# Small molecules in blood of adults after traumatic brain injury (negative-ion LC-MS)

Adults who had sustained a traumatic brain injury gave blood samples during follow-up after their injury, and their functional recovery was assessed at 3 months. This profile pools all patients and sampling times and was acquired in negative ionization mode, which favours acidic compounds such as fatty acids, organic acids and bile acids.

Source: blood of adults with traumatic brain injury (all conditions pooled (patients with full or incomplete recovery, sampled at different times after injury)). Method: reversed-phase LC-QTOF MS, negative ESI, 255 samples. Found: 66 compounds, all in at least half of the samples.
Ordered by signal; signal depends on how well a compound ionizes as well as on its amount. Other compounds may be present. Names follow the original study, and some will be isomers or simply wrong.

| compound | seen in |
| --- | --- |
| Dehydroepiandrosterone sulfate | 206/255 |
| 4-Methyl-2-oxopentanoic acid | 203/255 |
| cis-Vaccenic acid | 255/255 |
| Uric acid | 252/255 |
| 3-Methyl-2-oxopentanoic acid | 203/255 |
| Linoleic acid | 255/255 |
| Tryptophan | 255/255 |
| Citric acid | 255/255 |
| Palmitic acid | 255/255 |
| Phenylalanine | 254/255 |
| Arachidonic acid | 255/255 |
| 2-Hydroxy-3-methylbutyric acid | 255/255 |
| Dehydroascorbic acid | 244/255 |
| Docosahexaenoic acid | 255/255 |
| Isocitric acid | 248/255 |
| Stearic acid | 255/255 |
| Tyrosine | 254/255 |
| Palmitoleic acid | 255/255 |
| Hippuric acid | 237/255 |
| Isoleucine | 255/255 |
| Glycocholic acid | 253/255 |
| LPE 18:0 | 254/255 |
| trans-Aconitic acid | 203/255 |
| Deoxycholic acid | 245/255 |
| Myristic acid | 255/255 |
| 3-(4-Hydroxyphenyl)lactic acid | 255/255 |
| Uridine | 234/255 |
| Azelaic acid | 255/255 |
| Succinic acid | 255/255 |
| N-Acetylalanine | 254/255 |
| 2-Hydroxyisobutyric acid | 207/255 |
| FA 20:1 | 255/255 |
| Xanthine | 249/255 |
| Hypoxanthine | 247/255 |
| Theophylline | 233/255 |
| Adipic acid | 246/255 |
| Salicylic acid | 165/255 |
| Malic acid | 200/255 |
| Pantothenic acid | 253/255 |
| Cholic acid | 250/255 |
| Heptadecanoic acid | 255/255 |
| 4-Pyridoxic acid | 251/255 |
| Lauric acid | 254/255 |
| Suberic acid | 251/255 |
| Sebacic acid | 253/255 |
| Histidine | 255/255 |
| Myristoleic acid | 248/255 |
| Thyroxine | 255/255 |
| Biliverdin | 195/255 |
| Arachidic acid | 255/255 |
| Nervonic acid | 254/255 |
| 1-Methylxanthine | 136/255 |
| 5-Hydroxytryptophan | 224/255 |
| Glutamine | 192/255 |
| Phytanic acid | 251/255 |
| N-Acetylmethionine | 233/255 |
| Taurolithocholic acid | 146/255 |
| Erucic acid | 251/255 |
| Lignoceric acid | 255/255 |
| N-Acetyltryptophan | 209/255 |
| Valine | 140/255 |
| Behenic acid | 254/255 |
| Kynurenic acid | 157/255 |
| Ibuprofen carboxylic acid | 132/255 |
| Hexacosanoic acid | 219/255 |
| Tridecanoic acid | 137/255 |

Dehydroepiandrosterone sulfate, the abundant circulating adrenal steroid, ranks highest, followed by keto acids derived from leucine and isoleucine and by common long-chain fatty acids such as vaccenic, linoleic and palmitic acid. Citric-acid-cycle intermediates, conjugated and secondary bile acids and uric acid are also prominent. Salicylic acid and an ibuprofen metabolite likely reflect medication given to the patients. The samples come from fewer patients than samples, as patients were sampled at more than one time point.